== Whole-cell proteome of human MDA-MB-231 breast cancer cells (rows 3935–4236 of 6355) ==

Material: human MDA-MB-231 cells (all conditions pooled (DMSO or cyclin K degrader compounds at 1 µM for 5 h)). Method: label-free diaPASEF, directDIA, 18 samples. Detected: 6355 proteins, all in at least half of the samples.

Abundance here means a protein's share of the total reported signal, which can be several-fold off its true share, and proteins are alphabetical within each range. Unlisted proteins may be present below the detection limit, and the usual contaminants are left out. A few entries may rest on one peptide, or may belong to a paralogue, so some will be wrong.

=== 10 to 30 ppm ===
- ABHD12
- ABLIM1
- ACP6
- ACYP2
- AFG3L2
- AKAP1
- AKAP10
- AKAP13
- AKT2
- ALG6
- ALG8
- ANAPC5
- APOOL
- APP
- ARFRP1
- ARHGAP5
- ARMCX2
- ASAP2
- ASCC2
- ATF1
- ATR
- B4GALT1
- BAD
- BAG4
- BDH1
- BECN1
- BIRC2
- BIRC6
- BLOC1S1
- BMI1
- BNIP1
- BOD1
- BTAF1
- BUB1
- C15orf40
- C9orf50
- CAB39L
- CAMSAP2
- CANT1
- CBX8
- CC2D1B
- CDA
- CDC42EP1
- CETN3
- CHM
- CHMP6
- CLIP2
- COG3
- COG5
- COMMD6
- COMMD7
- CREG1
- CROT
- CST3
- CTH
- CTSS
- CYP1B1
- DAD1
- DCAF16
- DDI2
- DDRGK1
- DENND4C
- DHCR24
- DHRS7
- DHX33
- DHX36
- DIAPH2
- DNAJC1
- DNAJC17
- DNAJC21
- DPH2
- DPH5
- DSN1
- DUS2
- EMC9
- EML3
- ETS1
- EXTL2
- FAM162A
- FAM168A
- FAM168B
- FCHO2
- FNTB
- FUNDC2
- GDF5-AS1
- GEMIN7
- GINS1
- GLA
- GLUL
- GNAI1
- GNAQ
- GOLPH3L
- GOLT1B
- GOSR2
- GPATCH8
- GRN
- GTF2H2C
- GTF3C1
- HCCS
- HCLS1
- HDDC2
- HEG1
- HELLS
- HIRIP3
- HSD17B8
- IFT27
- INIP
- INTS11
- IRS2
- ITPK1
- KANK2
- KBTBD2
- KDM3B
- KEAP1
- KHDRBS3
- KIAA1143
- KIF13B
- KIF20B
- KIF22
- KIF3A
- KIFAP3
- KNSTRN
- LACTB
- LAMB3
- LAMTOR4
- LARS2
- LCMT1
- LENG1
- LGALS8
- LGMN
- LRP10
- LRRC20
- LTN1
- MAFF
- MAOA
- MAPK8
- MB21D2
- MBD2
- MDC1
- MED13
- MIA2
- MICU2
- MIER1
- MKLN1
- MMAB
- MPDU1
- MPG
- MPHOSPH8
- MPP1
- MRPL10
- MRPL2
- MRPL22
- MRPL38
- MRPL46
- MRPL48
- MRPL55
- MRPS12
- MRPS16
- MT1HL1/MT1H
- MTCL1
- MTOR
- MYO10
- MYO19
- NADK2
- NAF1
- NAT14
- NCDN
- NCKIPSD
- NDE1
- NDUFA11
- NDUFA6
- NFU1
- NGDN
- NISCH
- NKAP
- NMT2
- NOCT
- NOL10
- NOP53
- NR2C2
- NSL1
- NSRP1
- NSUN6
- NUDT19
- OGFOD1
- OGFRL1
- OSMR
- PAG1
- PALS1
- PARP2
- PAXBP1
- PDCD11
- PEX3
- PHF1
- PHF14
- PHGDH
- PIK3C2A
- PLK1
- POLR2K
- POLR3A
- POLR3C
- POP4
- POU2F1
- PPDPF
- PPTC7
- PRKAB2
- PSEN1
- PTP4A2
- PVR
- PXK
- QSOX1
- RAB8B
- RANBP6
- RBM6
- RBMS3
- RBMXL1
- RCC1L
- RETREG3
- RHOT2
- RIDA
- RIMOC1
- RIOK2
- RIOK3
- RNASEH2B
- RNF169
- RPF1
- RPIA
- RPP14
- RPS6KB1
- RRAGA
- RRM2B
- RSRC1
- RUNX2
- SCAF8
- SCARB1
- SCLY
- SCRN2
- SDE2
- SEL1L
- SEPTIN6
- SERINC3
- SLC12A2
- SLC35A2
- SMURF2
- SNAPC5
- SNTB1
- SORBS3
- SOWAHC
- SPAG1
- SPG21
- SPHK2
- SPIN1
- SPTBN2
- STIM1
- STK38L
- SURF2
- TACC2
- TAF6
- TAP1
- TAX1BP1
- TBC1D9B
- TDRD3
- TFCP2L1
- TIMM10
- TKFC
- TMEM115
- TMEM192
- TMEM214
- TMX3
- TNFRSF10B
- TOM1L2
- TONSL
- TOR1B
- TRAPPC8
- TRIM26
- TRMT2A
- TRUB1
- TSR2
- TTC27
- UBR2
- UNC119B
- UQCR11
- USF1
- USP16
- VAMP4
- VIPAS39
- VPS18
- VPS36
- VPS50
- WWTR1
- XIAP
- YIF1A
- YME1L1
- YRDC
- YTHDC2
- ZEB1
- ZFP36L2
- ZGPAT
- ZNF330
- ZNF638
- ZWILCH
- ZWINT